== SAOUHSC_01592, Transcriptional regulator, Fur, putative in Staphylococcus aureus ==

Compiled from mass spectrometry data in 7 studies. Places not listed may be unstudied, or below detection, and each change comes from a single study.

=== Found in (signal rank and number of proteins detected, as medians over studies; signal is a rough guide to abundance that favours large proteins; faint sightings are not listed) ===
- cultured cells — rank 540 of 1500 (6 studies, 410 to 1100)

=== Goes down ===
- ciprofloxacin-resistant Staphylococcus aureus (strain NCTC 8325 background) | A549 cell infection environment vs TSB medium | 3.2x (n=3)
- ciprofloxacin-sensitive Staphylococcus aureus (strain NCTC 8325 background) | A549 cell infection environment vs TSB medium | 3.1x (n=3)
- Staphylococcus aureus USA300 JE2 strains grown in Mueller-Hinton broth | monensin-resistant mutant 3 vs susceptible parent strain | 1.3x (n=2)
- Staphylococcus aureus NCTC 8325 bacteria adhered to 3D-printed Ti-6Al-4V ELI surfaces for 8 h | TiO2 nanotube surface vs plain 3D-printed titanium surface | 1.6x (n=3)